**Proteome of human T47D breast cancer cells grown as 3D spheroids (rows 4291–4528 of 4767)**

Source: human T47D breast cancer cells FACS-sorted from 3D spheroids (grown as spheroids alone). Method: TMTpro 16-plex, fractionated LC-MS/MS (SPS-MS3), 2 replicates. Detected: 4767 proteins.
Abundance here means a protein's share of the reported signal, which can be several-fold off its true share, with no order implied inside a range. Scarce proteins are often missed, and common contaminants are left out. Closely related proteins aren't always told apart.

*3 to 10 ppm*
  1-acylglycerol-3-phosphate O-acyltransferase ABHD5 (ABHD5) [Q8WTS1]
  Tyrosine-protein kinase ABL1 (ABL1) [P00519]
  Tyrosine-protein kinase ABL2 (ABL2) [P42684]
  Actin-binding LIM protein 1 (ABLIM1) [O14639]
  Isobutyryl-CoA dehydrogenase, mitochondrial (ACAD8) [Q9UKU7]
  Acyl-CoA-binding domain-containing protein 5 (ACBD5) [Q5T8D3]
  Actin-related protein 5 (ACTR5) [Q9H9F9]
  Actin-related protein 8 (ACTR8) [Q9H981]
  Double-stranded RNA-specific editase 1 (ADARB1) [P78563]
  Arf-GAP with GTPase, ANK repeat and PH domain-containing protein 3 (AGAP3) [Q96P47]
  Type-1 angiotensin II receptor-associated protein (AGTRAP) [Q6RW13]
  A-kinase anchor protein 1, mitochondrial (AKAP1) [Q92667]
  A-kinase anchor protein 10, mitochondrial (AKAP10) [O43572]
  Ankyrin repeat domain-containing protein 11 (ANKRD11) [Q6UB99]
  AP-4 complex subunit mu-1 (AP4M1) [O00189]
  Amyloid beta precursor protein binding family B member 2 (APBB2) [Q92870]
  Brefeldin A-inhibited guanine nucleotide-exchange protein 2 (ARFGEF2) [Q9Y6D5]
  Brefeldin A-inhibited guanine nucleotide-exchange protein 3 (ARFGEF3) [Q5TH69]
  Histone chaperone ASF1A (ASF1A) [Q9Y294]
  Cysteine protease ATG4B (ATG4B) [Q9Y4P1]
  Autophagy-related protein 9A (ATG9A) [Q7Z3C6]
  Serine/threonine-protein kinase ATR (ATR) [Q13535]
  Ataxin-1 (ATXN1) [P54253]
  Ataxin-7-like protein 3B (ATXN7L3B) [Q96GX2]
  Galactosylgalactosylxylosylprotein 3-beta-glucuronosyltransferase 3 (B3GAT3) [O94766]
  BRISC and BRCA1-A complex member 2 (BABAM2) [Q9NXR7]
  HMG box transcription factor BBX (BBX) [Q8WY36]
  Protein bicaudal C homolog 1 (BICC1) [Q9H694]
  BRD4-interacting chromatin-remodeling complex-associated protein (BICRA) [Q9NZM4]
  BH3-interacting domain death agonist (BID) [P55957]
  Golgi-resident adenosine 3',5'-bisphosphate 3'-phosphatase (BPNT2) [Q9NX62]
  Mitotic checkpoint serine/threonine-protein kinase BUB1 (BUB1) [O43683]
  Glycoprotein-N-acetylgalactosamine 3-beta-galactosyltransferase 1 (C1GALT1) [Q9NS00]
  C2 domain-containing protein 5 (C2CD5) [Q86YS7]
  UPF0415 protein C7orf25 (C7orf25) [Q9BPX7]
  Calcium/calmodulin-dependent protein kinase type 1 (CAMK1) [Q14012]
  Calmodulin-regulated spectrin-associated protein 2 (CAMSAP2) [Q08AD1]
  Caspase recruitment domain-containing protein 8 (CARD8) [Q9Y2G2]
  Coiled-coil domain-containing protein 86 (CCDC86) [Q9H6F5]
  Cell division cycle protein 16 homolog (CDC16) [Q13042]
  Centrosomal protein of 135 kDa (CEP135) [Q66GS9]
  Cytosolic iron-sulfur assembly component 2A (CIAO2A) [Q9H5X1]
  CKLF-like MARVEL transmembrane domain-containing protein 6 (CMTM6) [Q9NX76]
  Metal transporter CNNM4 (CNNM4) [Q6P4Q7]
  CCR4-NOT transcription complex subunit 4 (CNOT4) [O95628]
  Collagen alpha-1(XVIII) chain (COL18A1) [P39060]
  Ubiquinone biosynthesis O-methyltransferase, mitochondrial (COQ3) [Q9NZJ6]
  Ceramide-1-phosphate transfer protein (CPTP) [Q5TA50]
  Protein cereblon (CRBN) [Q96SW2]
  Cysteine-rich PDZ-binding protein (CRIPT) [Q9P021]
  Peroxisomal carnitine O-octanoyltransferase (CROT) [Q9UKG9]
  Alpha-crystallin B chain (CRYAB) [P02511]
  Cleavage stimulation factor subunit 2 (CSTF2) [P33240]
  DDB1- and CUL4-associated factor 16 (DCAF16) [Q9NXF7]
  Epithelial discoidin domain-containing receptor 1 (DDR1) [Q08345]
  ATP-dependent RNA helicase DDX55 (DDX55) [Q8NHQ9]
  Probable ATP-dependent RNA helicase DDX56 (DDX56) [Q9NY93]
  Derlin-1 (DERL1) [Q9BUN8]
  Protein diaphanous homolog 2 (DIAPH2) [O60879]
  Dimethyladenosine transferase (DIMT1) [Q9UNQ2]
  DnaJ homolog subfamily B member 6 (DNAJB6) [O75190]
  Dedicator of cytokinesis protein 4 (DOCK4) [Q8N1I0]
  Dipeptidyl peptidase 8 (DPP8) [Q6V1X1]
  Dihydropyrimidinase-related protein 4 (DPYSL4) [O14531]
  tRNA-uridine aminocarboxypropyltransferase 1 (DTWD1) [Q8N5C7]
  E3 ubiquitin-protein ligase DTX3L (DTX3L) [Q8TDB6]
  Segment polarity protein dishevelled homolog DVL-1 (DVL1) [O14640]
  Cytoplasmic dynein 2 heavy chain 1 (DYNC2H1) [Q8NCM8]
  Eukaryotic translation initiation factor 4E-binding protein 1 (EIF4EBP1) [Q13541]
  Mammalian ependymin-related protein 1 (EPDR1) [Q9UM22]
  General transcription and DNA repair factor IIH helicase/translocase subunit XPB (ERCC3) [P19447]
  Exocyst complex component 6 (EXOC6) [Q8TAG9]
  Histone-lysine N-methyltransferase EZH2 (EZH2) [Q15910]
  Junctional adhesion molecule A (F11R) [Q9Y624]
  F-box only protein 7 (FBXO7) [Q9Y3I1]
  Protein fem-1 homolog B (FEM1B) [Q9UK73]
  FHF complex subunit HOOK-interacting protein 1A (FHIP1A) [Q05DH4]
  Peptidyl-prolyl cis-trans isomerase FKBP1A (FKBP1A) [P62942]
  Folliculin (FLCN) [Q8NFG4]
  Tissue alpha-L-fucosidase (FUCA1) [P04066]
  Glutamine--fructose-6-phosphate aminotransferase [isomerizing] 2 (GFPT2) [O94808]
  Glucose-induced degradation protein 4 homolog (GID4) [Q8IVV7]
  Glucocorticoid modulatory element-binding protein 1 (GMEB1) [Q9Y692]
  Dihydroxyacetone phosphate acyltransferase (GNPAT) [O15228]
  Golgi SNAP receptor complex member 1 (GOSR1) [O95249]
  Golgi SNAP receptor complex member 2 (GOSR2) [O14653]
  Glycerophosphocholine phosphodiesterase GPCPD1 (GPCPD1) [Q9NPB8]
  Glutathione S-transferase C-terminal domain-containing protein (GSTCD) [Q8NEC7]
  General transcription factor IIH subunit 4 (GTF2H4) [Q92759]
  GTP-binding protein 10 (GTPBP10) [A4D1E9]
  Intracellular hyaluronan-binding protein 4 (HABP4) [Q5JVS0]
  Hydroxyacylglutathione hydrolase, mitochondrial (HAGH) [Q16775]
  Lymphoid-specific helicase (HELLS) [Q9NRZ9]
  3'-5' exoribonuclease HELZ2 (HELZ2) [Q9BYK8]
  Estradiol 17-beta-dehydrogenase 11 (HSD17B11) [Q8NBQ5]
  3-keto-steroid reductase/17-beta-hydroxysteroid dehydrogenase 7 (HSD17B7) [P56937]
  U3 small nucleolar ribonucleoprotein protein IMP3 (IMP3) [Q9NV31]
  Chromatin-remodeling ATPase INO80 (INO80) [Q9ULG1]
  Inositol polyphosphate 5-phosphatase K (INPP5K) [Q9BT40]
  Integrator complex subunit 12 (INTS12) [Q96CB8]
  Probable JmjC domain-containing histone demethylation protein 2C (JMJD1C) [Q15652]
  KAT8 regulatory NSL complex subunit 3 (KANSL3) [Q9P2N6]
  Lysine-specific demethylase 5B (KDM5B) [Q9UGL1]
  Lysine-specific demethylase 6A (KDM6A) [O15550]
  Ketohexokinase (KHK) [P50053]
  Uncharacterized protein KIAA0930 (KIAA0930) [Q6ICG6]
  Histone-lysine N-methyltransferase 2D (KMT2D) [O14686]
  Kinetochore-associated protein 1 (KNTC1) [P50748]
  Lysosomal-associated transmembrane protein 4B (LAPTM4B) [Q86VI4]
  Probable D-lactate dehydrogenase, mitochondrial (LDHD) [Q86WU2]
  Leucine-rich repeat-containing protein 20 (LRRC20) [Q8TCA0]
  Lipolysis-stimulated lipoprotein receptor (LSR) [Q86X29]
  Protein LTV1 homolog (LTV1) [Q96GA3]
  LYR motif-containing protein 2 (LYRM2) [Q9NU23]
  m-AAA protease-interacting protein 1, mitochondrial (MAIP1) [Q8WWC4]
  Alpha-mannosidase 2C1 (MAN2C1) [Q9NTJ4]
  Mitogen-activated protein kinase 7 (MAPK7) [Q13164]
  Membrane-bound acylglycerophosphatidylinositol O-acyltransferase MBOAT7 (MBOAT7) [Q96N66]
  Midasin (MDN1) [Q9NU22]
  Mediator of RNA polymerase II transcription subunit 12 (MED12) [Q93074]
  [F-actin]-monooxygenase MICAL2 (MICAL2) [O94851]
  MICAL-like protein 2 (MICALL2) [Q8IY33]
  E3 ubiquitin-protein ligase Midline-1 (MID1) [O15344]
  Mesoderm induction early response protein 3 (MIER3) [Q7Z3K6]
  Protein MIS12 homolog (MIS12) [Q9H081]
  Mannosyl-oligosaccharide glucosidase (MOGS) [Q13724]
  Small ribosomal subunit protein mS33 (MRPS33) [Q9Y291]
  Mitochondrial peptide methionine sulfoxide reductase (MSRA) [Q9UJ68]
  Translation initiation factor IF-2, mitochondrial (MTIF2) [P46199]
  Multivesicular body subunit 12A (MVB12A) [Q96EY5]
  Neural cell adhesion molecule 2 (NCAM2) [O15394]
  Neutral cholesterol ester hydrolase 1 (NCEH1) [Q6PIU2]
  NADH dehydrogenase [ubiquinone] 1 alpha subcomplex assembly factor 2 (NDUFAF2) [Q8N183]
  NADH dehydrogenase [ubiquinone] 1 beta subcomplex subunit 9 (NDUFB9) [Q9Y6M9]
  Nuclear transcription factor Y subunit alpha (NFYA) [P23511]
  NF-kappa-B-activating protein (NKAP) [Q8N5F7]
  Nicotinamide riboside kinase 1 (NMRK1) [Q9NWW6]
  Ribosome biogenesis protein NOP53 (NOP53) [Q9NZM5]
  Neurogenic locus notch homolog protein 2 (NOTCH2) [Q04721]
  Nuclear receptor subfamily 2 group C member 2 (NR2C2) [P49116]
  Non-structural maintenance of chromosomes element 4 homolog A (NSMCE4A) [Q9NXX6]
  Protein N-terminal glutamine amidohydrolase (NTAQ1) [Q96HA8]
  Tudor-interacting repair regulator protein (NUDT16L1) [Q9BRJ7]
  Origin recognition complex subunit 2 (ORC2) [Q13416]
  Origin recognition complex subunit 4 (ORC4) [O43929]
  Oxysterol-binding protein-related protein 11 (OSBPL11) [Q9BXB4]
  Protein PALS1 (PALS1) [Q8N3R9]
  PAN2-PAN3 deadenylation complex subunit PAN3 (PAN3) [Q58A45]
  Protein mono-ADP-ribosyltransferase PARP14 (PARP14) [Q460N5]
  Pre-B-cell leukemia transcription factor-interacting protein 1 (PBXIP1) [Q96AQ6]
  Programmed cell death protein 2 (PDCD2) [Q16342]
  Retinal rod rhodopsin-sensitive cGMP 3',5'-cyclic phosphodiesterase subunit delta (PDE6D) [O43924]
  Membrane-associated progesterone receptor component 1 (PGRMC1) [O00264]
  PHD finger protein 20-like protein 1 (PHF20L1) [A8MW92]
  Phosphatidylinositol 4-kinase beta (PI4KB) [Q9UBF8]
  E3 SUMO-protein ligase PIAS3 (PIAS3) [Q9Y6X2]
  Progesterone-induced-blocking factor 1 (PIBF1) [Q8WXW3]
  PITH domain-containing protein 1 (PITHD1) [Q9GZP4]
  Plakophilin-2 (PKP2) [Q99959]
  1-phosphatidylinositol 4,5-bisphosphate phosphodiesterase delta-1 (PLCD1) [P51178]
  DNA polymerase epsilon subunit 4 (POLE4) [Q9NR33]
  Prosaposin (PSAP) [P07602]
  Putative peptidyl-tRNA hydrolase PTRHD1 (PTRHD1) [Q6GMV3]
  R3H and coiled-coil domain-containing protein 1 (R3HCC1) [Q9Y3T6]
  Rab11 family-interacting protein 5 (RAB11FIP5) [Q9BXF6]
  Rac GTPase-activating protein 1 (RACGAP1) [Q9H0H5]
  RCC1-like G exchanging factor-like protein (RCC1L) [Q96I51]
  Replication factor C subunit 3 (RFC3) [P40938]
  Ral guanine nucleotide dissociation stimulator-like 2 (RGL2) [O15211]
  Regulator of G-protein signaling 12 (RGS12) [O14924]
  Serine/threonine-protein kinase RIO2 (RIOK2) [Q9BVS4]
  E3 ubiquitin-protein ligase RNF113A (RNF113A) [O15541]
  Large ribosomal subunit protein eL43 (RPL37A) [P61513]
  GTP-binding protein RAD (RRAD) [P55042]
  Lysine-specific demethylase 9 (RSBN1) [Q5VWQ0]
  Rhotekin (RTKN) [Q9BST9]
  Retinoic acid receptor RXR-alpha (RXRA) [P19793]
  Sterile alpha motif domain-containing protein 9 (SAMD9) [Q5K651]
  Secretory carrier-associated membrane protein 2 (SCAMP2) [O15127]
  Secretory carrier-associated membrane protein 4 (SCAMP4) [Q969E2]
  Secernin-2 (SCRN2) [Q96FV2]
  Selenoprotein F (SELENOF) [O60613]
  Selenoprotein H (SELENOH) [Q8IZQ5]
  Semaphorin-3C (SEMA3C) [Q99985]
  Neuroserpin (SERPINI1) [Q99574]
  Probable helicase senataxin (SETX) [Q7Z333]
  Small glutamine-rich tetratricopeptide repeat-containing protein alpha (SGTA) [O43765]
  SH3 domain-binding protein 2 (SH3BP2) [P78314]
  Nucleotide exchange factor SIL1 (SIL1) [Q9H173]
  Superkiller complex protein 3 (SKIC3) [Q6PGP7]
  Sorting nexin-21 (SNX21) [Q969T3]
  Sorting nexin-33 (SNX33) [Q8WV41]
  Spastin (SPAST) [Q9UBP0]
  Spermatogenesis-associated serine-rich protein 2 (SPATS2) [Q86XZ4]
  SPATS2-like protein (SPATS2L) [Q9NUQ6]
  Spindlin-2B (SPIN2B) [Q9BPZ2]
  Squalene monooxygenase (SQLE) [Q14534]
  StAR-related lipid transfer protein 7, mitochondrial (STARD7) [Q9NQZ5]
  Serine/threonine-protein kinase 11-interacting protein (STK11IP) [Q8N1F8]
  Serine/threonine-protein kinase 32C (STK32C) [Q86UX6]
  Serine/threonine-protein kinase 38-like (STK38L) [Q9Y2H1]
  TBC1 domain family member 22B (TBC1D22B) [Q9NU19]
  TBC1 domain family member 7 (TBC1D7) [Q9P0N9]
  Transcription factor 20 (TCF20) [Q9UGU0]
  T-complex protein 11-like protein 1 (TCP11L1) [Q9NUJ3]
  Tudor domain-containing protein 7 (TDRD7) [Q8NHU6]
  Trans-Golgi network integral membrane protein 2 (TGOLN2) [O43493]
  52 kDa repressor of the inhibitor of the protein kinase (THAP12) [O43422]
  Protein timeless homolog (TIMELESS) [Q9UNS1]
  Metalloproteinase inhibitor 1 (TIMP1) [P01033]
  Transmembrane protein 192 (TMEM192) [Q8IY95]
  TNFAIP3-interacting protein 1 (TNIP1) [Q15025]
  DNA topoisomerase 2-binding protein 1 (TOPBP1) [Q92547]
  Testis-specific Y-encoded-like protein 1 (TSPYL1) [Q9H0U9]
  18S rRNA aminocarboxypropyltransferase (TSR3) [Q9UJK0]
  Thioredoxin-interacting protein (TXNIP) [Q9H3M7]
  Peroxisomal leader peptide-processing protease (TYSND1) [Q2T9J0]
  Ubiquitin-conjugating enzyme E2 G1 (UBE2G1) [P62253]
  Ubiquitin-protein ligase E3B (UBE3B) [Q7Z3V4]
  E3 ubiquitin-protein ligase UBR3 (UBR3) [Q6ZT12]
  Ubiquinol-cytochrome c reductase complex assembly factor 2 (UQCC2) [Q9BRT2]
  Guanine nucleotide exchange factor VAV3 (VAV3) [Q9UKW4]
  von Hippel-Lindau disease tumor suppressor (VHL) [P40337]
  Vacuolar protein sorting-associated protein 28 homolog (VPS28) [Q9UK41]
  Vacuolar protein sorting-associated protein 37A (VPS37A) [Q8NEZ2]
  Syndetin (VPS50) [Q96JG6]
  WD repeat-containing protein 13 (WDR13) [A0A087X091]
  WD repeat-containing protein 37 (WDR37) [Q9Y2I8]
  WD repeat-containing protein WRAP73 (WRAP73) [Q9P2S5]
  DNA repair protein complementing XP-C cells (XPC) [Q01831]
  Palmitoyltransferase ZDHHC5 (ZDHHC5) [Q9C0B5]
  mRNA decay activator protein ZFP36L1 (ZFP36L1) [Q07352]
  mRNA decay activator protein ZFP36L2 (ZFP36L2) [P47974]
  Zinc finger FYVE domain-containing protein 16 (ZFYVE16) [Q7Z3T8]
  Abscission/NoCut checkpoint regulator (ZFYVE19) [Q96K21]
  Zinc finger protein 706 (ZNF706) [Q9Y5V0]
  Protein zyg-11 homolog B (ZYG11B) [Q9C0D3]
  Zinc finger ZZ-type and EF-hand domain-containing protein 1 (ZZEF1) [O43149]